## FGB (Fibrinogen beta chain) in Oryctolagus cuniculus

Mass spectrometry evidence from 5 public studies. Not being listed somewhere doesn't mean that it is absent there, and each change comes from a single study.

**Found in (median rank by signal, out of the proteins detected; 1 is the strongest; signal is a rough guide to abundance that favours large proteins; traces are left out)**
- heart left ventricle | #190 of 4300 (1 study)
- liver | #360 of 800 (3 studies, 240 to 760)

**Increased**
- 6 weeks after Schistosoma japonicum infection vs before infection, in serum of New Zealand rabbits depleted of albumin and IgG: 5.3× (n=3, technical repeats)